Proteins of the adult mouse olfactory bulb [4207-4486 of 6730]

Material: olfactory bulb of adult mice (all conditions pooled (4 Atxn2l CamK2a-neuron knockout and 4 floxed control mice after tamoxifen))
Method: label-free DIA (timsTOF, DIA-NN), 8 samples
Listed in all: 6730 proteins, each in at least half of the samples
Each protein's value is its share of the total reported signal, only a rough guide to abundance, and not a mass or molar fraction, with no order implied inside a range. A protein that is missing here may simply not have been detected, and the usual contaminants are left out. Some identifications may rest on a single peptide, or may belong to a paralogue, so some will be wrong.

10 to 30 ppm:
ABCA2; ABL1; ACOT8; ADCK1; ADGRL2; AFAP1; AIF1L; AKAP13; ALDH9A1; ALG9; ANAPC1; ANKRD17; ANKRD44; ANPEP; AP4E1; ARHGAP26; ARHGAP6; ARHGEF26; ARL14EP; ARL2; ARMH3; ATAT1; ATG4B; ATP6V1C2; ATRNL1; BCAR1; BCL11A; BDNF; CA3; CADPS2.
CASP6; CBLB; CC2D1A; CCDC51; CDC23; CDR2L; CGGBP1; CHD2; CLCN6; CLDN9; CLEC16A; CLSTN3; CNOT7; COASY; COG3; COIL; COL18A1; COL6A1; COMMD1; CREB1; CRNKL1; CSNK1G3; CSTF2T; CWC27; DAB1; DAPK1; DCC; DCN; DENND11; DENND5B.
DEPDC5; DHX29; DIAPH2; DNAJC10; DNAJC19; DNAJC9; DOK6; DPF2; DPP9; DTD2; DZIP3; EEF1AKMT2; EFNA3; EFNB2; EIF2D; EIF3K; ELAPOR2; ELP4; EPHB3; EPS8; ERLEC1; Fam221a (Protein FAM221A) from Burhinus bistriatus; FBXL15; FBXO42; FLRT3; FLYWCH1; FRZB; GABPA; GABRB1; GALK1.
GAREM1; GARNL3; GET4; GFRA1; GNPNAT1; GOLGA5; GOLGB1; GOSR2; GPAA1; GPAM; GPC4; GPR162; GPX3; GTF2H1; GTF3C3; GUF1; HAGHL; HAPLN2; HDAC8; HDDC3; HMBS; HNRNPA1; HSD17B13; HYCC1; IGBP1; IGSF11; INPP4B; INTS12; INTS13; IQGAP2.
IWS1; JAGN1; KAT8; KCNC4; KCNH3; KYAT3; LAMB1; LMCD1; LMO3; LPCAT2; LRFN2; LRP1B; LRRC49; LRRTM1; LRTM2; MAF1; MAK16; MB; MED29; METTL26; MFN1; MFSD6; MIB1; MICOS13; MIOS; MMAB; MRPL1; MRPL11; MRPL2; MRPS35.
MRPS9; MRTO4; MSI1; MTCL1; MTM1; MTMR12; MYO16; N4BP1; NABP2; NACC1; NDUFAF7; NETO2; NFIB; NKRF; NUBPL; NUDT12; NUP133; NUP43; PARN; PARVB; PCDHAC2; PCMTD1; PCYT1B; PDIA5; PDLIM7; PDRG1; PELI1; PLCD3; PLD2; PLEKHD1.
PLEKHG5; PMVK; PODXL; PPIE; PREB; PRKAB1; PRKD1; PRPF38A; PRUNE1; PSMD10; PSPH; PTPDC1; PTPN6; PXN; RAB1B; RALGPS2; RB1CC1; RBBP5; RBM5; RBX1; RETREG1; REXO4; RGMA; RNF25; RNF34; RPF2; RPL37; RSF1; RSPRY1; RSRC1.
RTP1; SALL2; SCAPER; SCPEP1; SDK2; SEC24B; SELENBP1; SERPINB9; SHF; SIKE1; SIN3B; SIPA1L2; SLC15A2; SLC18A2; SLC6A3; SLITRK3; SMPD3; SMYD5; SNRNP27; SNX10; SNX17; SPTA1; SREK1; STAU2; STON2; STRADB; STT3A; SYT13; TAB1; TAF6.
TAFA1; TANC1; TARS3; TAX1BP1; TBC1D1; TBC1D17; TBC1D5; TFE3; TFIP11; THOC5; TLE3; TM9SF4; TMBIM6; TMEM132B (Transmembrane protein 132B) from Canis lupus; TMEM177 (Transmembrane protein 177) from Nothobranchius rachovii; TNIP1; TNKS1BP1; TOMM40; TOMM40L; TRIP11; TRIP4; TRMU; TSC2; TTC38; TUBGCP4; TXNL4A; UBL7; USP20; UTP14A; VAMP8.
VCAM1; VIPR2; VPS9D1; WDR33; WDR70; XAB2; YEATS4; ZBTB20; ZNFX1; ZSWIM8.